**crld-1, Protein disulfide isomerase crld-1 in Caenorhabditis elegans [Q19267]**

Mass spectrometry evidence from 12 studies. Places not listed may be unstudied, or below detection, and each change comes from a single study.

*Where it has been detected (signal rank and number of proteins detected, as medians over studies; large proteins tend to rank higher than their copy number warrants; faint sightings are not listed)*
* whole animal | rank 1600 of 4300 (3 studies, 270 to 2500)
* whole organism | rank 2400 of 4000 (2 studies, 2400 to 2500)
* young adult | rank 2700 of 4900 (1 study)
* whole body | rank 3200 of 5200 (6 studies, 2300 to 3700)